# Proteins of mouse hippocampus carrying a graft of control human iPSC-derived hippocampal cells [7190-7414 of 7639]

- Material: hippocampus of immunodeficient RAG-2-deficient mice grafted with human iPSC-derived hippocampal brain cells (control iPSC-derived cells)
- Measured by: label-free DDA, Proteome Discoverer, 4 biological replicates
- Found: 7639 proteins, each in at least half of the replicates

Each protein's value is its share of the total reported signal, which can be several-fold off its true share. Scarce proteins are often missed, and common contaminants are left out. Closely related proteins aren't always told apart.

| Rank | Gene | Protein | Matched species | Amount (ppm) | Found in |
| --- | --- | --- | --- | --- | --- |
| 7190 | LYRM1 | LYR motif-containing protein 1 | Homo sapiens | 0.66 | 4/4 |
| 7191 | Exoc6 | Exocyst complex component 6 | Mus musculus | 0.66 | 4/4 |
| 7192 | Mtss1 | Protein MTSS 1 | Mus musculus | 0.66 | 4/4 |
| 7193 | Crhbp | Corticotropin-releasing factor-binding protein | Mus musculus | 0.66 | 4/4 |
| 7194 | Sorcs2 | VPS10 domain-containing receptor SorCS2 | Mus musculus | 0.66 | 3/4 |
| 7195 | AKAP8 | A-kinase anchor protein 8 | Homo sapiens | 0.66 | 4/4 |
| 7196 | Hs6st2 | Heparan-sulfate 6-O-sulfotransferase 2 | Mus musculus | 0.66 | 2/4 |
| 7197 | AFTPH | Aftiphilin | Homo sapiens | 0.66 | 4/4 |
| 7198 | Dgkh | Diacylglycerol kinase eta | Mus musculus | 0.66 | 3/4 |
| 7199 | RGS12 | Regulator of G-protein signaling 12 | Homo sapiens | 0.66 | 4/4 |
| 7200 | Hdac6 | Protein deacetylase HDAC6 | Mus musculus | 0.65 | 4/4 |
| 7201 | CNTN2 | Contactin-2 | Homo sapiens | 0.65 | 4/4 |
| 7202 | HAPLN2 | Hyaluronan and proteoglycan link protein 2 | Homo sapiens | 0.65 | 4/4 |
| 7203 | Cars2 | Probable cysteine--tRNA ligase, mitochondrial | Mus musculus | 0.65 | 4/4 |
| 7204 | PDS5A | Sister chromatid cohesion protein PDS5 homolog A | Homo sapiens | 0.65 | 4/4 |
| 7205 | RAB39A | Ras-related protein Rab-39A | Homo sapiens | 0.65 | 4/4 |
| 7206 | BEGAIN | Brain-enriched guanylate kinase-associated protein | Homo sapiens | 0.65 | 4/4 |
| 7207 | Cdc42bpa | Serine/threonine-protein kinase MRCK alpha | Mus musculus | 0.65 | 4/4 |
| 7208 | Ncln | BOS complex subunit NCLN | Mus musculus | 0.65 | 4/4 |
| 7209 | Arfgef2 | Brefeldin A-inhibited guanine nucleotide-exchange protein 2 | Mus musculus | 0.65 | 4/4 |
| 7210 | Adck1 | AarF domain-containing protein kinase 1 | Mus musculus | 0.65 | 3/4 |
| 7211 | COG8 | Conserved oligomeric Golgi complex subunit 8 | Homo sapiens | 0.65 | 4/4 |
| 7212 | Iqgap1 | Ras GTPase-activating-like protein IQGAP1 | Mus musculus | 0.65 | 4/4 |
| 7213 | Lamb1 | Laminin subunit beta-1 | Mus musculus | 0.64 | 4/4 |
| 7214 | Agpat4 | 1-acyl-sn-glycerol-3-phosphate acyltransferase delta | Mus musculus | 0.64 | 4/4 |
| 7215 | PTPRK | Receptor-type tyrosine-protein phosphatase kappa | Homo sapiens | 0.64 | 4/4 |
| 7216 | NYAP1 | Neuronal tyrosine-phosphorylated phosphoinositide-3-kinase adapter 1 | Homo sapiens | 0.64 | 4/4 |
| 7217 | Mrrf | Ribosome-recycling factor, mitochondrial | Mus musculus | 0.64 | 2/4 |
| 7218 | DBR1 | Lariat debranching enzyme | Homo sapiens | 0.64 | 4/4 |
| 7219 | Fam210a | Protein FAM210A | Mus musculus | 0.64 | 4/4 |
| 7220 | Copg1 | Coatomer subunit gamma-1 | Mus musculus | 0.64 | 3/4 |
| 7221 | Mrps34 | Small ribosomal subunit protein mS34 | Mus musculus | 0.64 | 4/4 |
| 7222 | Slmap | Sarcolemmal membrane-associated protein | Mus musculus | 0.64 | 2/4 |
| 7223 | Gnpda2 | Glucosamine-6-phosphate deaminase 2 | Mus musculus | 0.64 | 4/4 |
| 7224 | Stim1 | Stromal interaction molecule 1 | Mus musculus | 0.63 | 3/4 |
| 7225 | Otud6b | Deubiquitinase OTUD6B | Mus musculus | 0.63 | 3/4 |
| 7226 | SLC12A4 | Solute carrier family 12 member 4 | Homo sapiens | 0.63 | 4/4 |
| 7227 | Clvs2 | Clavesin-2 | Mus musculus | 0.63 | 4/4 |
| 7228 | DGKH | Diacylglycerol kinase eta | Homo sapiens | 0.63 | 3/4 |
| 7229 | VAV2 | Guanine nucleotide exchange factor VAV2 | Homo sapiens | 0.63 | 4/4 |
| 7230 | TMEFF2 | Tomoregulin-2 | Homo sapiens | 0.63 | 4/4 |
| 7231 | MKRN2 | E3 ubiquitin-protein ligase makorin-2 | Homo sapiens | 0.63 | 4/4 |
| 7232 | ROBO1 | Roundabout homolog 1 | Homo sapiens | 0.63 | 4/4 |
| 7233 | Trim33 | E3 ubiquitin-protein ligase TRIM33 | Mus musculus | 0.63 | 4/4 |
| 7234 | Sfrp1 | Secreted frizzled-related protein 1 | Mus musculus | 0.63 | 4/4 |
| 7235 | Osbp2 | Oxysterol-binding protein 2 | Mus musculus | 0.63 | 4/4 |
| 7236 | MYOF | Myoferlin | Homo sapiens | 0.63 | 3/4 |
| 7237 | RNF114 | E3 ubiquitin-protein ligase RNF114 | Homo sapiens | 0.63 | 4/4 |
| 7238 | NUDT1 | Oxidized purine nucleoside triphosphate hydrolase | Homo sapiens | 0.63 | 4/4 |
| 7239 | SLC27A2 | Long-chain fatty acid transport protein 2 | Homo sapiens | 0.63 | 4/4 |
| 7240 | TARBP2 | RISC-loading complex subunit TARBP2 | Homo sapiens | 0.62 | 4/4 |
| 7241 | Tmem205 | Transmembrane protein 205 | Mus musculus | 0.62 | 4/4 |
| 7242 | Cux1 | Protein CASP | Mus musculus | 0.62 | 4/4 |
| 7243 | Terf2ip | Telomeric repeat-binding factor 2-interacting protein 1 | Mus musculus | 0.62 | 4/4 |
| 7244 | HK2 | Hexokinase-2 | Homo sapiens | 0.62 | 4/4 |
| 7245 | PLP2 | Proteolipid protein 2 | Homo sapiens | 0.62 | 4/4 |
| 7246 | NELFE | Negative elongation factor E | Homo sapiens | 0.62 | 3/4 |
| 7247 | RAB34 | Ras-related protein Rab-34 | Homo sapiens | 0.62 | 3/4 |
| 7248 | XRCC1 | DNA repair protein XRCC1 | Homo sapiens | 0.62 | 4/4 |
| 7249 | WDR33 | pre-mRNA 3' end processing protein WDR33 | Homo sapiens | 0.62 | 4/4 |
| 7250 | Neo1 | Neogenin | Mus musculus | 0.62 | 4/4 |
| 7251 | Brd4 | Bromodomain-containing protein 4 | Mus musculus | 0.62 | 3/4 |
| 7252 | SYNGR1 | Synaptogyrin-1 | Homo sapiens | 0.62 | 4/4 |
| 7253 | Galk1 | Galactokinase | Mus musculus | 0.62 | 4/4 |
| 7254 | KCNQ3 | Potassium voltage-gated channel subfamily KQT member 3 | Homo sapiens | 0.61 | 4/4 |
| 7255 | JMJD6 | Bifunctional arginine demethylase and lysyl-hydroxylase JMJD6 | Homo sapiens | 0.61 | 4/4 |
| 7256 | CSMD2 | CUB and sushi domain-containing protein 2 | Homo sapiens | 0.61 | 4/4 |
| 7257 | PVALB | Parvalbumin alpha | Homo sapiens | 0.61 | 4/4 |
| 7258 | Mrpl13 | Large ribosomal subunit protein uL13m | Mus musculus | 0.61 | 4/4 |
| 7259 | FXR1 | RNA-binding protein FXR1 | Homo sapiens | 0.61 | 4/4 |
| 7260 | GPT2 | Alanine aminotransferase 2 | Homo sapiens | 0.61 | 4/4 |
| 7261 | Exoc1 | Exocyst complex component 1 | Mus musculus | 0.61 | 4/4 |
| 7262 | ZC3H4 | Zinc finger CCCH domain-containing protein 4 | Homo sapiens | 0.61 | 4/4 |
| 7263 | TBC1D1 | TBC1 domain family member 1 | Homo sapiens | 0.61 | 4/4 |
| 7264 | Becn1 | Beclin-1 | Mus musculus | 0.61 | 4/4 |
| 7265 | CNNM4 | Metal transporter CNNM4 | Homo sapiens | 0.61 | 4/4 |
| 7266 | Ide | Insulin-degrading enzyme | Mus musculus | 0.61 | 4/4 |
| 7267 | Eipr1 | EARP and GARP complex-interacting protein 1 | Mus musculus | 0.61 | 4/4 |
| 7268 | F13A1 | Coagulation factor XIII A chain | Homo sapiens | 0.61 | 4/4 |
| 7269 | Pdlim1 | PDZ and LIM domain protein 1 | Mus musculus | 0.61 | 4/4 |
| 7270 | Cul4a | Cullin-4A | Mus musculus | 0.61 | 4/4 |
| 7271 | Elp1 | Elongator complex protein 1 | Mus musculus | 0.61 | 4/4 |
| 7272 | CSTF2T | Cleavage stimulation factor subunit 2 tau variant | Homo sapiens | 0.61 | 4/4 |
| 7273 | Itm2c | Integral membrane protein 2C | Mus musculus | 0.61 | 3/4 |
| 7274 | Lactb | Serine beta-lactamase-like protein LACTB, mitochondrial | Mus musculus | 0.6 | 4/4 |
| 7275 | BCAR3 | Breast cancer anti-estrogen resistance protein 3 | Homo sapiens | 0.6 | 4/4 |
| 7276 | Fmr1 | Fragile X messenger ribonucleoprotein 1 | Mus musculus | 0.6 | 4/4 |
| 7277 | IPO8 | Importin-8 | Homo sapiens | 0.6 | 4/4 |
| 7278 | NECAB1 | N-terminal EF-hand calcium-binding protein 1 | Homo sapiens | 0.6 | 4/4 |
| 7279 | Vps33b | Vacuolar protein sorting-associated protein 33B | Mus musculus | 0.6 | 4/4 |
| 7280 | DOP1B | Protein DOP1B | Homo sapiens | 0.6 | 4/4 |
| 7281 | ALPL | Alkaline phosphatase, tissue-nonspecific isozyme | Homo sapiens | 0.6 | 4/4 |
| 7282 | TBC1D13 | TBC1 domain family member 13 | Homo sapiens | 0.6 | 3/4 |
| 7283 | Coq7 | NADPH-dependent 3-demethoxyubiquinone 3-hydroxylase, mitochondrial | Mus musculus | 0.6 | 4/4 |
| 7284 | DDX18 | ATP-dependent RNA helicase DDX18 | Homo sapiens | 0.6 | 3/4 |
| 7285 | PPP2R1B | Serine/threonine-protein phosphatase 2A 65 kDa regulatory subunit A beta isoform | Homo sapiens | 0.6 | 4/4 |
| 7286 | Fxyd6 | FXYD domain-containing ion transport regulator 6 | Mus musculus | 0.6 | 3/4 |
| 7287 | Arfgap3 | ADP-ribosylation factor GTPase-activating protein 3 | Mus musculus | 0.6 | 4/4 |
| 7288 | JAM3 | Junctional adhesion molecule C | Homo sapiens | 0.59 | 4/4 |
| 7289 | Pnpla8 | Calcium-independent phospholipase A2-gamma | Mus musculus | 0.59 | 4/4 |
| 7290 | XPO4 | Exportin-4 | Homo sapiens | 0.59 | 4/4 |
| 7291 | BCL11A | BCL11 transcription factor A | Homo sapiens | 0.59 | 4/4 |
| 7292 | PPP1R10 | Serine/threonine-protein phosphatase 1 regulatory subunit 10 | Homo sapiens | 0.59 | 4/4 |
| 7293 | Acap2 | Arf-GAP with coiled-coil, ANK repeat and PH domain-containing protein 2 | Mus musculus | 0.59 | 4/4 |
| 7294 | Fam177a1 | Protein FAM177A1 | Mus musculus | 0.59 | 3/4 |
| 7295 | WWP2 | NEDD4-like E3 ubiquitin-protein ligase WWP2 | Homo sapiens | 0.59 | 3/4 |
| 7296 | Shmt2 | Serine hydroxymethyltransferase, mitochondrial | Mus musculus | 0.59 | 4/4 |
| 7297 | Scfd1 | Sec1 family domain-containing protein 1 | Mus musculus | 0.59 | 4/4 |
| 7298 | Ppp1r14a | Protein phosphatase 1 regulatory subunit 14A | Mus musculus | 0.59 | 4/4 |
| 7299 | XYLT1 | Xylosyltransferase 1 | Homo sapiens | 0.59 | 3/4 |
| 7300 | Pabpc1 | Polyadenylate-binding protein 1 | Mus musculus | 0.59 | 4/4 |
| 7301 | Ogfr | Opioid growth factor receptor | Mus musculus | 0.59 | 4/4 |
| 7302 | ZNF14 | Zinc finger protein 14 | Homo sapiens | 0.59 | 4/4 |
| 7303 | SLC7A4 | Cationic amino acid transporter 4 | Homo sapiens | 0.59 | 4/4 |
| 7304 | Hectd3 | E3 ubiquitin-protein ligase HECTD3 | Mus musculus | 0.59 | 3/4 |
| 7305 | Tor1aip1 | Torsin-1A-interacting protein 1 | Mus musculus | 0.59 | 4/4 |
| 7306 | H6PD | GDH/6PGL endoplasmic bifunctional protein | Homo sapiens | 0.59 | 4/4 |
| 7307 | NUP62 | Nuclear pore glycoprotein p62 | Homo sapiens | 0.58 | 2/4 |
| 7308 | Prkcz | Protein kinase C zeta type | Mus musculus | 0.58 | 4/4 |
| 7309 | Ranbp3 | Ran-binding protein 3 | Mus musculus | 0.58 | 4/4 |
| 7310 | AGO3 | Protein argonaute-3 | Homo sapiens | 0.58 | 3/4 |
| 7311 | Ggps1 | Geranylgeranyl pyrophosphate synthase | Mus musculus | 0.58 | 3/4 |
| 7312 | AKAP8L | A-kinase anchor protein 8-like | Homo sapiens | 0.58 | 4/4 |
| 7313 | Clic6 | Chloride intracellular channel protein 6 | Mus musculus | 0.58 | 3/4 |
| 7314 | Srp14 | Signal recognition particle 14 kDa protein | Mus musculus | 0.58 | 3/4 |
| 7315 | SDK2 | Protein sidekick-2 | Homo sapiens | 0.58 | 3/4 |
| 7316 | ASCC3 | Activating signal cointegrator 1 complex subunit 3 | Homo sapiens | 0.58 | 4/4 |
| 7317 | PRRT3 | Proline-rich transmembrane protein 3 | Homo sapiens | 0.58 | 4/4 |
| 7318 | Atg7 | Ubiquitin-like modifier-activating enzyme ATG7 | Mus musculus | 0.58 | 4/4 |
| 7319 | RASA4B | Ras GTPase-activating protein 4B | Homo sapiens | 0.57 | 4/4 |
| 7320 | ILDR2 | Immunoglobulin-like domain-containing receptor 2 | Homo sapiens | 0.57 | 4/4 |
| 7321 | Hccs | Holocytochrome c-type synthase | Mus musculus | 0.57 | 4/4 |
| 7322 | Igfbp7 | Insulin-like growth factor-binding protein 7 | Mus musculus | 0.57 | 3/4 |
| 7323 | Phf20l1 | PHD finger protein 20-like protein 1 | Mus musculus | 0.57 | 4/4 |
| 7324 | Q3UE31 | Uncharacterized protein KIAA0930 homolog | Mus musculus | 0.57 | 4/4 |
| 7325 | Fmod | Fibromodulin | Mus musculus | 0.57 | 4/4 |
| 7326 | Dnajb4 | DnaJ homolog subfamily B member 4 | Mus musculus | 0.57 | 3/4 |
| 7327 | SLAIN2 | SLAIN motif-containing protein 2 | Homo sapiens | 0.57 | 4/4 |
| 7328 | Pdcl3 | Phosducin-like protein 3 | Mus musculus | 0.57 | 4/4 |
| 7329 | Dhrs7b | Dehydrogenase/reductase SDR family member 7B | Mus musculus | 0.57 | 3/4 |
| 7330 | Apc2 | Adenomatous polyposis coli protein 2 | Mus musculus | 0.57 | 4/4 |
| 7331 | Umps | Uridine 5'-monophosphate synthase | Mus musculus | 0.57 | 4/4 |
| 7332 | Gns | N-acetylglucosamine-6-sulfatase | Mus musculus | 0.57 | 4/4 |
| 7333 | Cpne2 | Copine-2 | Mus musculus | 0.56 | 4/4 |
| 7334 | RRAS | Ras-related protein R-Ras | Homo sapiens | 0.56 | 4/4 |
| 7335 | Atpaf1 | ATP synthase mitochondrial F1 complex assembly factor 1 | Mus musculus | 0.56 | 3/4 |
| 7336 | SPATS2 | Spermatogenesis-associated serine-rich protein 2 | Homo sapiens | 0.56 | 4/4 |
| 7337 | Klkb1 | Plasma kallikrein | Mus musculus | 0.56 | 4/4 |
| 7338 | Cntn4 | Contactin-4 | Mus musculus | 0.56 | 4/4 |
| 7339 | Reps2 | RalBP1-associated Eps domain-containing protein 2 | Mus musculus | 0.56 | 4/4 |
| 7340 | Mrpl11 | Large ribosomal subunit protein uL11m | Mus musculus | 0.56 | 3/4 |
| 7341 | Kpna6 | Importin subunit alpha-7 | Mus musculus | 0.56 | 2/4 |
| 7342 | Fbln1 | Fibulin-1 | Mus musculus | 0.56 | 3/4 |
| 7343 | Spg7 | Mitochondrial inner membrane m-AAA protease component paraplegin | Mus musculus | 0.56 | 4/4 |
| 7344 | Cbarp | Voltage-dependent calcium channel beta subunit-associated regulatory protein | Mus musculus | 0.56 | 3/4 |
| 7345 | DHODH | Dihydroorotate dehydrogenase (quinone), mitochondrial | Homo sapiens | 0.56 | 3/4 |
| 7346 | Gapvd1 | GTPase-activating protein and VPS9 domain-containing protein 1 | Mus musculus | 0.56 | 4/4 |
| 7347 | Slc39a10 | Zinc transporter ZIP10 | Mus musculus | 0.55 | 4/4 |
| 7348 | SPRY4 | Protein sprouty homolog 4 | Homo sapiens | 0.55 | 4/4 |
| 7349 | Serpina6 | Corticosteroid-binding globulin | Mus musculus | 0.55 | 3/4 |
| 7350 | Bag4 | BAG family molecular chaperone regulator 4 | Mus musculus | 0.55 | 4/4 |
| 7351 | Ccn2 | CCN family member 2 | Mus musculus | 0.55 | 4/4 |
| 7352 | Arl5b | ADP-ribosylation factor-like protein 5B | Mus musculus | 0.55 | 3/4 |
| 7353 | PORCN | Protein-serine O-palmitoleoyltransferase porcupine | Homo sapiens | 0.55 | 4/4 |
| 7354 | CHODL | Chondrolectin | Homo sapiens | 0.55 | 4/4 |
| 7355 | Ccdc124 | Coiled-coil domain-containing protein 124 | Mus musculus | 0.55 | 4/4 |
| 7356 | Efl1 | Elongation factor-like GTPase 1 | Mus musculus | 0.55 | 3/4 |
| 7357 | Sema4a | Semaphorin-4A | Mus musculus | 0.55 | 4/4 |
| 7358 | Rasgrf1 | Ras-specific guanine nucleotide-releasing factor 1 | Mus musculus | 0.55 | 4/4 |
| 7359 | Jph1 | Junctophilin-1 | Mus musculus | 0.55 | 4/4 |
| 7360 | Daam2 | Disheveled-associated activator of morphogenesis 2 | Mus musculus | 0.55 | 4/4 |
| 7361 | CRTAP | Cartilage-associated protein | Homo sapiens | 0.54 | 4/4 |
| 7362 | OLFML3 | Olfactomedin-like protein 3 | Homo sapiens | 0.54 | 4/4 |
| 7363 | ASPHD2 | Aspartate beta-hydroxylase domain-containing protein 2 | Homo sapiens | 0.54 | 3/4 |
| 7364 | RIOX1 | Ribosomal oxygenase 1 | Homo sapiens | 0.54 | 4/4 |
| 7365 | PDGFRB | Platelet-derived growth factor receptor beta | Homo sapiens | 0.54 | 3/4 |
| 7366 | CRNKL1 | Crooked neck-like protein 1 | Homo sapiens | 0.54 | 4/4 |
| 7367 | Arhgap5 | Rho GTPase-activating protein 5 | Mus musculus | 0.54 | 4/4 |
| 7368 | Usp24 | Ubiquitin carboxyl-terminal hydrolase 24 | Mus musculus | 0.54 | 4/4 |
| 7369 | Ids | Iduronate 2-sulfatase | Mus musculus | 0.54 | 3/4 |
| 7370 | Gpr3 | G-protein coupled receptor 3 | Mus musculus | 0.53 | 4/4 |
| 7371 | OS9 | Protein OS-9 | Homo sapiens | 0.53 | 4/4 |
| 7372 | Evl | Ena/VASP-like protein | Mus musculus | 0.53 | 4/4 |
| 7373 | Sf3a1 | Splicing factor 3A subunit 1 | Mus musculus | 0.53 | 3/4 |
| 7374 | Rab8a | Ras-related protein Rab-8A | Mus musculus | 0.53 | 4/4 |
| 7375 | Camsap2 | Calmodulin-regulated spectrin-associated protein 2 | Mus musculus | 0.53 | 4/4 |
| 7376 | Dnajc11 | DnaJ homolog subfamily C member 11 | Mus musculus | 0.53 | 4/4 |
| 7377 | PIP5KL1 | Phosphatidylinositol 4-phosphate 5-kinase-like protein 1 | Homo sapiens | 0.53 | 4/4 |
| 7378 | HS6ST1 | Heparan-sulfate 6-O-sulfotransferase 1 | Homo sapiens | 0.53 | 3/4 |
| 7379 | LRBA | Lipopolysaccharide-responsive and beige-like anchor protein | Homo sapiens | 0.53 | 4/4 |
| 7380 | PITPNM2 | Membrane-associated phosphatidylinositol transfer protein 2 | Homo sapiens | 0.53 | 4/4 |
| 7381 | Nit2 | Omega-amidase NIT2 | Mus musculus | 0.53 | 2/4 |
| 7382 | Pnpt1 | Polyribonucleotide nucleotidyltransferase 1, mitochondrial | Mus musculus | 0.53 | 3/4 |
| 7383 | Syne1 | Nesprin-1 | Mus musculus | 0.53 | 3/4 |
| 7384 | THBS2 | Thrombospondin-2 | Homo sapiens | 0.53 | 4/4 |
| 7385 | Atp9a | Probable phospholipid-transporting ATPase IIA | Mus musculus | 0.52 | 3/4 |
| 7386 | DNAJC9 | DnaJ homolog subfamily C member 9 | Homo sapiens | 0.52 | 4/4 |
| 7387 | CLUH | Clustered mitochondria protein homolog | Homo sapiens | 0.52 | 4/4 |
| 7388 | Pptc7 | Protein phosphatase PTC7 homolog | Mus musculus | 0.52 | 4/4 |
| 7389 | Dnajc7 | DnaJ homolog subfamily C member 7 | Mus musculus | 0.52 | 3/4 |
| 7390 | Cntnap4 | Contactin-associated protein-like 4 | Mus musculus | 0.52 | 4/4 |
| 7391 | MEN1 | Menin | Homo sapiens | 0.52 | 4/4 |
| 7392 | CNOT10 | CCR4-NOT transcription complex subunit 10 | Homo sapiens | 0.52 | 4/4 |
| 7393 | WWC1 | Protein KIBRA | Homo sapiens | 0.52 | 3/4 |
| 7394 | Gmpr2 | GMP reductase 2 | Mus musculus | 0.52 | 3/4 |
| 7395 | Anks1b | Ankyrin repeat and sterile alpha motif domain-containing protein 1B | Mus musculus | 0.52 | 4/4 |
| 7396 | Arhgap23 | Rho GTPase-activating protein 23 | Mus musculus | 0.52 | 3/4 |
| 7397 | Ttl | Tubulin--tyrosine ligase | Mus musculus | 0.51 | 4/4 |
| 7398 | VPS39 | Vam6/Vps39-like protein | Homo sapiens | 0.51 | 3/4 |
| 7399 | ASH2L | Set1/Ash2 histone methyltransferase complex subunit ASH2 | Homo sapiens | 0.51 | 4/4 |
| 7400 | SH3RF3 | E3 ubiquitin-protein ligase SH3RF3 | Homo sapiens | 0.51 | 4/4 |
| 7401 | Ppm1g | Protein phosphatase 1G | Mus musculus | 0.51 | 4/4 |
| 7402 | Vstm2b | V-set and transmembrane domain-containing protein 2B | Mus musculus | 0.51 | 4/4 |
| 7403 | Septin7 | Septin-7 | Mus musculus | 0.51 | 4/4 |
| 7404 | GCHFR | GTP cyclohydrolase 1 feedback regulatory protein | Homo sapiens | 0.5 | 2/4 |
| 7405 | CNK3/IPCEF1 | CNK3/IPCEF1 fusion protein | Homo sapiens | 0.5 | 4/4 |
| 7406 | Snap23 | Synaptosomal-associated protein 23 | Mus musculus | 0.5 | 4/4 |
| 7407 | LRRN1 | Leucine-rich repeat neuronal protein 1 | Homo sapiens | 0.5 | 3/4 |
| 7408 | LAMB2 | Laminin subunit beta-2 | Homo sapiens | 0.5 | 3/4 |
| 7409 | Pigk | GPI-anchor transamidase | Mus musculus | 0.5 | 4/4 |
| 7410 | Slit2 | Slit homolog 2 protein | Mus musculus | 0.5 | 4/4 |
| 7411 | Mtif2 | Translation initiation factor IF-2, mitochondrial | Mus musculus | 0.5 | 3/4 |
| 7412 | Stk38 | Serine/threonine-protein kinase 38 | Mus musculus | 0.5 | 4/4 |
| 7413 | ADCY6 | Adenylate cyclase type 6 | Homo sapiens | 0.5 | 4/4 |
| 7414 | Get1 | Guided entry of tail-anchored proteins factor 1 | Mus musculus | 0.5 | 3/4 |